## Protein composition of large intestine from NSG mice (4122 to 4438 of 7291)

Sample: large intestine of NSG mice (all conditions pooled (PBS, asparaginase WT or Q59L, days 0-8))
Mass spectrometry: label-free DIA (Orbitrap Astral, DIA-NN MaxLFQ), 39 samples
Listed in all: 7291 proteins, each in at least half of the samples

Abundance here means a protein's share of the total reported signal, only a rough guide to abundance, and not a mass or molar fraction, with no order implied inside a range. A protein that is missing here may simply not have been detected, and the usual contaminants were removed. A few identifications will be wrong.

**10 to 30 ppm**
Aars2 [Q14CH7]
Abhd13 [Q80UX8]
Acacb [E9Q4Z2]
Actbl2 [Q8BFZ3]
Adgre5 [Q9Z0M6]
Adipoq [Q60994]
Aebp1 [Q640N1]
Agpat5 [Q9D1E8]
Ahcyl1 [Q80SW1]
Ak4 [Q9WUR9]
Alg1 [Q921Q3]
Alg10b [Q3UGP8]
Alkbh3 [Q8K1E6]
Amy1 [P00687]
Anapc2 [Q8BZQ7]
Ankrd44 [B2RXR6]
Anks1a [P59672]
Ano6 [Q6P9J9]
Ap3s2 [Q8BSZ2]
Arhgap21 [Q6DFV3]
Arhgef10l [A2AWP8]
Arid1b [E9Q4N7]
Armc8 [Q9DBR3]
Atp2c1 [Q80XR2]
Atp6v0a2 [P15920]
Atxn3 [Q9CVD2]
B3glct [Q8BHT6]
Bche [Q03311]
Bcr [Q6PAJ1]
Bid [P70444]
Blnk [Q9QUN3]
Bnip3l [Q9Z2F7]
Bop1 [P97452]
Bpgm [P15327]
Brd7 [O88665]
C8b [Q8BH35]
Ca9 [Q8VHB5]
Capn9 [Q9D805]
Card19 [Q9D1I2]
Carmil1 [Q6EDY6]
Cars2 [Q8BYM8]
Ccdc43 [Q9CR29]
Cdc16 [Q8R349]
Cdc23 [Q8BGZ4]
Cdc40 [Q9DC48]
Cdc42bpg [Q80UW5]
Cdc42ep1 [Q91W92]
Cdkn2aip [Q8BI72]
Celf1 [P28659]
Cep250 [Q60952]
Chchd7 [Q8K2Q5]
Chkb [O55229]
Clca4a [Q6Q473]
Clcn3 [P51791]
Clec16a [Q80U30]
Clstn1 [Q9EPL2]
Cog8 [Q9JJA2]
Col4a1 [P02463]
Commd10 [Q8JZY2]
Commd8 [Q9CZG3]
Cox18 [Q8VC74]
Cpne2 [P59108]
Crtc1 [Q68ED7]
Ctbs [Q8R242]
Ctdnep1 [Q3TP92]
Ctse [P70269]
Cuta [Q9CQ89]
Cwf19l1 [Q8CI33]
Cyb5r4 [Q3TDX8]
Cyp27a1 [Q9DBG1]
Dab2ip [Q3UHC7]
Dclk1 [Q9JLM8]
Ddx27 [Q921N6]
Dgkh [D3YXJ0]
Dhcr7 [O88455]
Dhx38 [Q80X98]
Dmac2l [Q9CRA7]
Dmxl1 [Q6PNC0]
Dnaaf10 [Q8BGF3]
Dock4 [P59764]
Dock5 [B2RY04]
Dpp10 [Q6NXK7]
Dpp4 [P28843]
Dpy19l1 [A6X919]
Dym [Q8CHY3]
Ears2 [Q9CXJ1]
Ehbp1l1 [Q99MS7]
Ehd3 [Q9QXY6]
Eif2b1 [Q99LC8]
Entpd6 [Q3U0P5]
Ephb2 [P54763]
Esam [Q925F2]
Evi5 [P97366]
Exosc2 [Q8VBV3]
Exosc5 [Q9CRA8]
Faah [O08914]
Fam3c [Q91VU0]
Fam91a1 [Q3UVG3]
Fhip2a [Q8CDM8]
Fibp [Q9JI19]
Fmnl1 [Q9JL26]
Fnbp4 [Q6ZQ03]
Focad [A2AKG8]
Foxk1 [P42128]
Foxred1 [Q3TQB2]
Gab1 [Q9QYY0]
Gas6 [Q61592]
Glrx5 [Q80Y14]
Gm2a [Q60648]
Gna14 [P30677]
Gorasp1 [Q91X51]
Gorasp2 [Q99JX3]
Gpc1 [Q9QZF2]
Gpt2 [Q8BGT5]
Gstm4 [Q8R5I6]
Gtf3c3 [Q3TMP1]
Gtpbp8 [Q9CY28]
Gyg1 [Q9R062]
Hcfc2 [Q9D968]
Hcls1 [P49710]
Hectd1 [Q69ZR2]
Hgsnat [Q3UDW8]
Hhatl [Q9D1G3]
Hikeshi [Q9DD02]
Hook2 [Q7TMK6]
Iba57 [Q8CAK1]
Icoslg [Q9JHJ8]
Ido1 [P28776]
Idua [P48441]
Igsf8 [Q8R366]
Il10rb [Q61190]
Il1rap [Q61730]
Inhca [Q9DBD0]
Insr [P15208]
Ints7 [Q7TQK1]
Iqsec1 [Q8R0S2]
Itch [Q8C863]
Itgb3 [O54890]
Itpkb [B2RXC2]
Kank1 [E9Q238]
Kbtbd11 [Q8BNW9]
Kif13a [Q9EQW7]
Kit [P05532]
Klhl9 [Q6ZPT1]
Kmt2e [Q3UG20]
Krr1 [Q8BGA5]
Llgl1 [Q80Y17]
Lmf2 [Q8C3X8]
Ltn1 [Q6A009]
Luc7l [Q9CYI4]
Lyar [Q08288]
Maea [Q4VC33]
Marchf5 [Q3KNM2]
Mcl1 [P97287]
Mcrip1 [Q3UGS4]
Mcur1 [Q9CXD6]
Med17 [Q8VCD5]
Med22 [Q62276]
Mettl14 [Q3UIK4]
Mgam [A0A571BF69]
Mical2 [Q8BML1]
Mien1 [Q9CQ86]
Mier1 [Q5UAK0]
Mkrn2 [Q9ERV1]
Mlf2 [Q99KX1]
Mmrn2 [A6H6E2]
Mocs1 [Q5RKZ7]
Mrpl32 [Q9DCI9]
Mrpl48 [Q8JZS9]
Mrpl55 [Q9CZ83]
Mrps11 [Q9DCA2]
Mrps18c [Q8R2L5]
Mrps35 [Q8BJZ4]
Mthfsl [L7N466]
Mtr [A6H5Y3]
Mtus1 [Q5HZI1]
Myd88 [P22366]
Naa35 [Q6PHQ8]
Nadk [P58058]
Nanp [Q9CPT3]
Nap1l5 [Q9JJF0]
Napb [P28663]
Nbeal1 [E9PYP2]
Nectin1 [Q9JKF6]
Nfia [Q02780]
Nfix [P70257]
Nifk [Q91VE6]
Nme7 [Q9QXL8]
Nrbp1 [Q99J45]
Nt5dc3 [Q3UHB1]
Nubpl [Q9CWD8]
Nudcd3 [Q8R1N4]
Nufip2 [Q5F2E7]
Nup160 [Q9Z0W3]
Nup35 [Q8R4R6]
Nxf1 [Q99JX7]
Nxpe2 [Q3U095]
Oga [Q9EQQ9]
Osbpl7 [A2A716]
Oxnad1 [Q8VE38]
Pacs1 [Q8K212]
Pacsin3 [Q99JB8]
Pak3 [Q61036]
Pals1 [Q9JLB2]
Pam16 [Q9CQV1]
Parp12 [Q8BZ20]
Pde4d [Q01063]
Pfdn6 [Q03958]
Phykpl [Q8R1K4]
Pik3r1 [P26450]
Pkhd1l1 [Q80ZA4]
Plcb1 [Q9Z1B3]
Pold1 [P52431]
Polrmt [Q8BKF1]
Popdc2 [Q9ES82]
Ppox [P51175]
Ppp1r21 [Q3TDD9]
Ppp2r2d [Q925E7]
Ppp4r1 [Q8K2V1]
Ppp4r2 [Q0VGB7]
Pptc7 [Q6NVE9]
Prim2 [P33610]
Prodh [Q9WU79]
Prom1 [O54990]
Prss30 [Q9QYZ9]
Psmg3 [Q9CZH3]
Ptbp2 [Q91Z31]
Ptpmt1 [Q66GT5]
R3hdm1 [E9Q9Q2]
Rab11fip5 [Q8R361]
Rab19 [P35294]
Rab43 [Q8CG50]
Ralbp1 [Q62172]
Ranbp9 [P69566]
Rasa1 [E9PYG6]
Rbp4 [Q00724]
Reps1 [O54916]
Rgl2 [Q61193]
Riox2 [Q8CD15]
Ror2 [Q9Z138]
Rpf2 [Q9JJ80]
Rptor [Q8K4Q0]
Rttn [Q8R4Y8]
Sardh [Q99LB7]
Sash1 [P59808]
Sco2 [Q8VCL2]
Sec11c [Q9D8V7]
Selenof [Q9ERR7]
Selenoh [Q3UQA7]
Selenos [Q9BCZ4]
Sema4g [Q9WUH7]
Septin10 [Q8C650]
Serpina3n [Q91WP6]
Sgip1 [Q8VD37]
Sh3gl3 [Q62421]
Sh3pxd2b [A2AAY5]
Shroom2 [A2ALU4]
Sipa1 [P46062]
Slc25a51 [Q5HZI9]
Slc37a4 [Q9D1F9]
Slc4a1 [P04919]
Slc51b [Q80WK2]
Smap2 [Q7TN29]
Smc2 [Q8CG48]
Smcr8 [Q3UMB5]
Snap47 [Q8R570]
Snrk [Q8VDU5]
Snx17 [Q8BVL3]
Spta1 [P08032]
Sqstm1 [Q64337]
St3gal3 [P97325]
Stap2 [Q8R0L1]
Strip1 [Q8C079]
Surf1 [P09925]
Sympk [Q80X82]
Sytl2 [Q99N50]
Tap2 [P36371]
Tbc1d10a [P58802]
Tbc1d15 [Q9CXF4]
Tbc1d17 [Q8BYH7]
Tbc1d2 [B1AVH7]
Tbl3 [Q8C4J7]
Thbd [P15306]
Thyn1 [Q91YJ3]
Tle5 [P63002]
Tmco1 [Q921L3]
Tmco3 [Q8BH01]
Tmem177 [Q8BPE4]
Toe1 [Q9D2E2]
Top2a [Q01320]
Trim14 [Q8BVW3]
Trim32 [Q8CH72]
Trim47 [Q8C0E3]
Trmt2a [Q8BNV1]
Trmt5 [Q9D0C4]
Ubac1 [Q8VDI7]
Ube2c [Q9D1C1]
Ube2o [Q6ZPJ3]
Ube3c [Q80U95]
Ube4a [E9Q735]
Ubl3 [Q9Z2M6]
Ubxn1 [Q922Y1]
Upp1 [P52624]
Uros [P51163]
Usp11 [Q99K46]
Usp24 [B1AY13]
Usp3 [Q91W36]
Vamp7 [P70280]
Vps11 [Q91W86]
Vps13d [B1ART2]
Vwf [Q8CIZ8]
Wtap [Q9ER69]
Zbtb7a [O88939]
Zc3h7b [F8VPP8]
Zdhhc5 [Q8VDZ4]
Zfand1 [Q8BFR6]
Znfx1 [Q8R151]